## Indoxyl

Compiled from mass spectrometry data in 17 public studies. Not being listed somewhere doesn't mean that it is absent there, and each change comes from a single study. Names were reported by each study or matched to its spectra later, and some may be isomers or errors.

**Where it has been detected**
blood plasma (Homo sapiens) [5 studies]
platelets (Homo sapiens) [2 studies]
blood plasma (Mus musculus) [2 studies]
kidney (Mus musculus) [2 studies]
liver (Mus musculus) [2 studies]
blood serum (Mus musculus) [2 studies]
bone marrow-derived macrophages (Mus musculus) [2 studies]
red blood cells (Homo sapiens) [1 study]
blood serum (Homo sapiens) [1 study]
red blood cells (Mus musculus) [1 study]
feces (Mus musculus) [1 study]
heart (Mus musculus) [1 study]
duodenum (Mus musculus) [1 study]
brain (Mus musculus) [1 study]
colon (Mus musculus) [1 study]
spleen (Mus musculus) [1 study]
bone marrow-derived macrophages (Mus musculus with Escherichia coli) [1 study]
feces (microbial community with Mus musculus) [1 study]

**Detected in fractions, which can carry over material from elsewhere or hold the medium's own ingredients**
BT-549 cells, culture medium (Homo sapiens) [1 study]
MDA-MB-231 cells, culture medium (Homo sapiens) [1 study]

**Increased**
11 Gy irradiation vs not irradiated, saline-infused — blood plasma of mice — 2.2-fold (n=4)
10 Gy irradiation vs no irradiation, both after saline infusion — brain of mice — 2.4-fold (n=4)
9 Gy irradiation vs not irradiated, both after saline infusion — colon of mice — 13-fold (n=4)
11 Gy irradiation vs not irradiated, both after saline infusion — colon of mice — 12-fold (n=4)
11 Gy irradiation vs no irradiation, both after saline infusion — liver of adult mice — 2.2-fold (n=4)
8 Gy irradiation vs not irradiated, after saline infusion — red blood cells of mice — 2.5-fold (n=4)
10 Gy irradiation vs not irradiated, after saline infusion — red blood cells of mice — 4-fold (n=4)
11 Gy irradiation vs not irradiated, after saline infusion — red blood cells of mice — 3.9-fold (n=4)

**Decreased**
Berkeley sickle cell model vs wild type — liver of aged mice vs liver of aged C57BL/6 mice — 2.3-fold (n=8)
4 °C with agitation vs 22 °C with agitation, day 2 of storage — donated human platelet concentrates in plasma — 1.7-fold (n=8)
4 °C with agitation vs 22 °C with agitation, day 7 of storage — donated human platelet concentrates in plasma — 2.8-fold (n=8)
4 °C with agitation vs 22 °C with agitation, day 14 of storage — donated human platelet concentrates in plasma — 2.2-fold (n=8)
4 °C without agitation vs 22 °C with agitation, day 2 of storage — donated human platelet concentrates in plasma — 1.6-fold (n=8); this study has 2 more such comparisons
Berkeley sickle cell disease model vs wild type — spleen of aged C57BL/6 mice — 2.1-fold (n=8)